## STX1B, Syntaxin-1B, Macaca mulatta

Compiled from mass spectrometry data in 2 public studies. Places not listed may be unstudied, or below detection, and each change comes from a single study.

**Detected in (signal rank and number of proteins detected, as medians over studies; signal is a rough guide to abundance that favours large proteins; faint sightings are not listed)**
superior temporal gyrus [rank 130 of 6000 (1 study)]
hypothalamus [rank 140 of 6100 (1 study)]
supramarginal gyrus [rank 170 of 6200 (1 study)]
primary visual cortex [rank 80 of 1200 (1 study)]
dorsolateral prefrontal cortex [rank 76 of 1100 (1 study)]
frontal pole [rank 200 of 6000 (1 study)]
entorhinal cortex [rank 100 of 1300 (1 study)]
hippocampus [rank 240 of 5800 (1 study)]
pituitary gland [rank 4200 of 7200 (1 study)]